ATG13 (Autophagy-related protein 13), Saccharomyces cerevisiae [Q06628]

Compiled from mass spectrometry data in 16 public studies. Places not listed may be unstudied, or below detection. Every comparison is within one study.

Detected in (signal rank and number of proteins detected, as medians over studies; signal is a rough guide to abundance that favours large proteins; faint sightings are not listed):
cultured cells: rank 2200 of 3900 (5 studies, 280 to 2400)

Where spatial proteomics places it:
cytosol: yeast cells

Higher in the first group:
tunicamycin (4 h) vs untreated — wild-type Saccharomyces cerevisiae cells grown in SCD medium — quantified only in WT tunicamycin 4 h (n=4)

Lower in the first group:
rrp6 deletion vs wild type, both naive — Saccharomyces cerevisiae BY4741 rrp6 deletion cells vs Saccharomyces cerevisiae BY4741 wild-type cells — 1.9× (n=4)
atg13 deletion vs wild type, both under phosphate starvation — Saccharomyces cerevisiae W303-derived yeast cells — quantified only in WT phosphate-starved (n=3)
atg13 deletion vs wild type, both under nitrogen starvation — Saccharomyces cerevisiae W303-derived yeast cells — quantified only in WT N-starved (n=3)
atg13 pho81 double deletion vs wild type, both under nitrogen starvation — Saccharomyces cerevisiae W303-derived yeast cells — quantified only in WT N-starved (n=3)
oleate vs glucose as carbon source — whole cells of Saccharomyces cerevisiae strain BY4741 — 1.7× (n=4)

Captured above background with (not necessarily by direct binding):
GFP-Sgt1 pull-down vs GFP alone, at 30 °C — anti-GFP pull-downs from Saccharomyces cerevisiae cells expressing GFP or GFP-Sgt1 — 2.7× (n=4)
DestniID-Odc1 proximity labeling vs empty-vector control — streptavidin pull-downs of desthiobiotin-labeled proteins from Saccharomyces cerevisiae cells — quantified only in DestniID-Odc1 (n=3)

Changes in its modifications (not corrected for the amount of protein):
S217 phosphorylation (Q06628): nitrogen starvation vs exponential growth, wild type — Saccharomyces cerevisiae wild-type cells grown in synthetic dextrose complete medium — 1.9× lower (n=6)
S280 phosphorylation (Q06628): rapamycin for 1 h vs untreated, in npr1 deletion cells — Saccharomyces cerevisiae cells grown in synthetic dextrose complete medium — 2.2× lower (n=3)
S280 phosphorylation (Q06628): starvation vs exponential growth — Saccharomyces cerevisiae BY4741 cells — 3.4× higher (n=2)
S346 phosphorylation (Q06628): nitrogen starvation vs exponential growth, wild type — Saccharomyces cerevisiae wild-type cells grown in synthetic dextrose complete medium — 4× higher (n=6)
S346 phosphorylation (Q06628): starvation vs exponential growth — Saccharomyces cerevisiae BY4741 cells — 2.1× lower (n=2)
S348 phosphorylation (Q06628): rapamycin for 1 h vs untreated, in npr1 deletion cells — Saccharomyces cerevisiae cells grown in synthetic dextrose complete medium — 1.8× higher (n=3)
S348 phosphorylation (Q06628): starvation vs exponential growth — Saccharomyces cerevisiae BY4741 cells — 5.1× lower (n=2)
S355 phosphorylation (Q06628): 8 days of starvation vs exponential growth, both untreated — Saccharomyces cerevisiae cells grown in SD medium — 2× lower (n=3)
S355 phosphorylation (Q06628): starvation vs exponential growth — Saccharomyces cerevisiae BY4741 cells — 2.8× lower (n=2)
S360 phosphorylation (Q06628): rapamycin for 1 h vs untreated, in npr1 deletion cells — Saccharomyces cerevisiae cells grown in synthetic dextrose complete medium — 2.9× higher (n=3)
S360 phosphorylation (Q06628): starvation vs exponential growth — Saccharomyces cerevisiae BY4741 cells — 4× lower (n=2)
S379 phosphorylation (Q06628): starvation vs exponential growth — Saccharomyces cerevisiae BY4741 cells — 7.1× lower (n=2)
S382 phosphorylation (Q06628): rapamycin for 1 h vs untreated, in npr1 deletion cells — Saccharomyces cerevisiae cells grown in synthetic dextrose complete medium — 2.4× lower (n=3)
S382 phosphorylation (Q06628): starvation vs exponential growth — Saccharomyces cerevisiae BY4741 cells — quantified only in Exponential (n=2)
S384 phosphorylation (Q06628): rapamycin for 1 h vs untreated, in npr1 deletion cells — Saccharomyces cerevisiae cells grown in synthetic dextrose complete medium — 3.4× lower (n=3)
S384 phosphorylation (Q06628): nitrogen starvation vs exponential growth, wild type — Saccharomyces cerevisiae wild-type cells grown in synthetic dextrose complete medium — 1.8× lower (n=6)
S404 phosphorylation (Q06628): nitrogen starvation vs exponential growth, wild type — Saccharomyces cerevisiae wild-type cells grown in synthetic dextrose complete medium — 5.3× higher (n=6)
S428 phosphorylation (Q06628): rapamycin for 1 h vs untreated, in npr1 deletion cells — Saccharomyces cerevisiae cells grown in synthetic dextrose complete medium — 4.7× lower (n=3)
S428 phosphorylation (Q06628): 8 days of starvation vs exponential growth, both untreated — Saccharomyces cerevisiae cells grown in SD medium — 6.8× lower (n=3)
S428 phosphorylation (Q06628): heat shock vs exponential growth, both untreated — Saccharomyces cerevisiae cells grown in SD medium — 2.3× lower (n=3)
S428 phosphorylation (Q06628): nitrogen starvation vs exponential growth, wild type — Saccharomyces cerevisiae wild-type cells grown in synthetic dextrose complete medium — 5.6× lower (n=6)
S429 phosphorylation (Q06628): nitrogen starvation vs exponential growth, wild type — Saccharomyces cerevisiae wild-type cells grown in synthetic dextrose complete medium — 2.9× lower (n=6)
S437 phosphorylation (Q06628): starvation vs exponential growth — Saccharomyces cerevisiae BY4741 cells — quantified only in Exponential (n=2)
S454 phosphorylation (Q06628): rapamycin for 1 h vs untreated, in npr1 deletion cells — Saccharomyces cerevisiae cells grown in synthetic dextrose complete medium — 1.9× lower (n=3)
S454 phosphorylation (Q06628): starvation vs exponential growth — Saccharomyces cerevisiae BY4741 cells — quantified only in Exponential (n=2)
S461 phosphorylation (Q06628): nitrogen starvation vs exponential growth, wild type — Saccharomyces cerevisiae wild-type cells grown in synthetic dextrose complete medium — 1.5× lower (n=6)
S461 phosphorylation (Q06628): starvation vs exponential growth — Saccharomyces cerevisiae BY4741 cells — 3.9× higher (n=2)
S484 phosphorylation (Q06628): nitrogen starvation vs exponential growth, wild type — Saccharomyces cerevisiae wild-type cells grown in synthetic dextrose complete medium — 3.8× lower (n=6)
S496 phosphorylation (Q06628): nitrogen starvation vs exponential growth, wild type — Saccharomyces cerevisiae wild-type cells grown in synthetic dextrose complete medium — 3.9× higher (n=6)
S531 phosphorylation (Q06628): nitrogen starvation vs exponential growth, wild type — Saccharomyces cerevisiae wild-type cells grown in synthetic dextrose complete medium — 3.9× higher (n=6)
S533 phosphorylation (Q06628): nitrogen starvation vs exponential growth, wild type — Saccharomyces cerevisiae wild-type cells grown in synthetic dextrose complete medium — 2.4× higher (n=6)
S535 phosphorylation (Q06628): rapamycin for 1 h vs untreated, in npr1 deletion cells — Saccharomyces cerevisiae cells grown in synthetic dextrose complete medium — 2.5× higher (n=3)
S535 phosphorylation (Q06628): nitrogen starvation vs exponential growth, wild type — Saccharomyces cerevisiae wild-type cells grown in synthetic dextrose complete medium — 3.9× higher (n=6)
S541 phosphorylation (Q06628): nitrogen starvation vs exponential growth, wild type — Saccharomyces cerevisiae wild-type cells grown in synthetic dextrose complete medium — 2.3× higher (n=6)
S554 phosphorylation (Q06628): rapamycin for 1 h vs untreated, in npr1 deletion cells — Saccharomyces cerevisiae cells grown in synthetic dextrose complete medium — 4.6× lower (n=3)
S554 phosphorylation (Q06628): 8 days of starvation vs exponential growth, both untreated — Saccharomyces cerevisiae cells grown in SD medium — quantified only in exponential untreated (n=3)
S554 phosphorylation (Q06628): nitrogen starvation vs exponential growth, wild type — Saccharomyces cerevisiae wild-type cells grown in synthetic dextrose complete medium — 2.9× lower (n=6)
S560 phosphorylation (Q06628): rapamycin for 1 h vs untreated, in npr1 deletion cells — Saccharomyces cerevisiae cells grown in synthetic dextrose complete medium — 22× higher (n=3)
S570 phosphorylation (Q06628): nitrogen starvation vs exponential growth, wild type — Saccharomyces cerevisiae wild-type cells grown in synthetic dextrose complete medium — 2.5× lower (n=6)
S573 phosphorylation (Q06628): nitrogen starvation vs exponential growth, wild type — Saccharomyces cerevisiae wild-type cells grown in synthetic dextrose complete medium — 2.9× higher (n=6)
S577 phosphorylation (Q06628): rapamycin for 1 h vs untreated, in npr1 deletion cells — Saccharomyces cerevisiae cells grown in synthetic dextrose complete medium — 3.7× higher (n=3)
S577 phosphorylation (Q06628): nitrogen starvation vs exponential growth, wild type — Saccharomyces cerevisiae wild-type cells grown in synthetic dextrose complete medium — 4.2× higher (n=6)
S581 phosphorylation (Q06628): nitrogen starvation vs exponential growth, wild type — Saccharomyces cerevisiae wild-type cells grown in synthetic dextrose complete medium — 2.8× higher (n=6)
S643 phosphorylation (Q06628): nitrogen starvation vs exponential growth, wild type — Saccharomyces cerevisiae wild-type cells grown in synthetic dextrose complete medium — 1.8× lower (n=6)
S644 phosphorylation (Q06628): nitrogen starvation vs exponential growth, wild type — Saccharomyces cerevisiae wild-type cells grown in synthetic dextrose complete medium — 3× lower (n=6)
S646 phosphorylation (Q06628): rapamycin for 1 h vs untreated, in npr1 deletion cells — Saccharomyces cerevisiae cells grown in synthetic dextrose complete medium — 3.5× lower (n=3)
S646 phosphorylation (Q06628): nitrogen starvation vs exponential growth, wild type — Saccharomyces cerevisiae wild-type cells grown in synthetic dextrose complete medium — 2.5× lower (n=6)
S646 phosphorylation (Q06628): starvation vs exponential growth — Saccharomyces cerevisiae BY4741 cells — 1.9× lower (n=2)
S649 phosphorylation (Q06628): starvation vs exponential growth — Saccharomyces cerevisiae BY4741 cells — 5.8× lower (n=2)
S652 phosphorylation (Q06628): nitrogen starvation vs exponential growth, wild type — Saccharomyces cerevisiae wild-type cells grown in synthetic dextrose complete medium — 2.5× lower (n=6)
S656 phosphorylation (Q06628): rapamycin for 1 h vs untreated, in npr1 deletion cells — Saccharomyces cerevisiae cells grown in synthetic dextrose complete medium — 4.7× higher (n=3)
S656 phosphorylation (Q06628): heat shock vs exponential growth, both untreated — Saccharomyces cerevisiae cells grown in SD medium — quantified only in exponential untreated (n=3)
S656 phosphorylation (Q06628): nitrogen starvation vs exponential growth, wild type — Saccharomyces cerevisiae wild-type cells grown in synthetic dextrose complete medium — 1.6× higher (n=6)
S656 phosphorylation (Q06628): starvation vs exponential growth — Saccharomyces cerevisiae BY4741 cells — 2.6× higher (n=2)
T351 phosphorylation (Q06628): nitrogen starvation vs exponential growth, wild type — Saccharomyces cerevisiae wild-type cells grown in synthetic dextrose complete medium — 6.4× lower (n=6)